## TDRD9, ATP-dependent RNA helicase TDRD9 in Homo sapiens [Q8NDG6]

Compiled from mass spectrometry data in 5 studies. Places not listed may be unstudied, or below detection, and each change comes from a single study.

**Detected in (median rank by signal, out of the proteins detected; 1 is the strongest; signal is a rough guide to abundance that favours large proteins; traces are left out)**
* HUVEC [rank 3100 of 6500 (1 study)]
* lymphoma cell lines [rank 3600 of 9100 (1 study)]
* PANC-1 cells [rank 3800 of 8600 (1 study)]
* cultured cancer cells [rank 4300 of 8300 (1 study)]

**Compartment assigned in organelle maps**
* cytosol [NCI-H1975 cells, NCI-H2009 cells]

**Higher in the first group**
* RMC-7977 (168 h) vs DMSO, in human PANC-1 pancreatic cancer cells: 1.8× (n=3)